## msbA (ATP-dependent lipid A-core flippase) in Pseudomonas aeruginosa

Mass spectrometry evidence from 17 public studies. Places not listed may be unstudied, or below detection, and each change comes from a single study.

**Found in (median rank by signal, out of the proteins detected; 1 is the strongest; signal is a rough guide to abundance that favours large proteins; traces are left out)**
cultured cells (Pseudomonas aeruginosa with Pseudomonas phage WCHPA-P1)  no. 630 of 3400 (1 study)
cultured cells (Pseudomonas aeruginosa with Pseudomonas phage phiKZ)  no. 950 of 3000 (2 studies, 810 to 1100)
cultured cells  no. 1000 of 2800 (13 studies, middle half 870 to 1300)
intracellular in epithelial cells (Pseudomonas aeruginosa with Homo sapiens)  no. 2000 of 4200 (1 study)

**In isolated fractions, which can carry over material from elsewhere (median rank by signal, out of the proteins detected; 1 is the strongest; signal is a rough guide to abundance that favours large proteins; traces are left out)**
cultured cells, extracellular vesicles  no. 270 of 1200 (1 study)
cultured cells, membranes  no. 770 of 3600 (1 study)

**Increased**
Pseudomonas aeruginosa clinical isolate LESB58 grown in cation-adjusted Mueller-Hinton broth | carbenicillin (4 h) vs untreated 4 h control | 2.3× (n=4)
Pseudomonas aeruginosa UCBPP-PA14 cells in MOPS minimal medium | nutrient-replete growth vs 48 h nitrogen starvation | 2.5× (n=4)